## Triticum aestivum Cytochrome b5 heme-binding domain-containing protein (LOC123145881) [W5G5Q1]

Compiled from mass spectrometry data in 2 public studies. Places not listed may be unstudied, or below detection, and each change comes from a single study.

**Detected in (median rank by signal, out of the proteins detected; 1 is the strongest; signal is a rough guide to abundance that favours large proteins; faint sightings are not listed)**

root	#610 of 6100 (1 study)
leaf	#530 of 4100 (1 study)

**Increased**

leaves of hydroponically grown wheat seedlings (cultivar Leningradskaya 6) | drought (20% PEG-6000, 8 days) vs control | 1.3× (n=3)